## Cavia porcellus Uncharacterized protein (EFEMP2) [A0A286XE28]

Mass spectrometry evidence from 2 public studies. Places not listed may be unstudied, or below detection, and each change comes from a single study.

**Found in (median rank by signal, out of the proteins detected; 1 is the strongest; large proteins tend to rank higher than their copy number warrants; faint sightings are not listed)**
- sclera; rank 410 of 6100 (1 study)
- choroid; rank 1200 of 6700 (1 study)

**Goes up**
- aortic constriction plus isoproterenol heart failure vs sham control — left ventricle free wall of guinea pig hearts — 1.3-fold (n=4)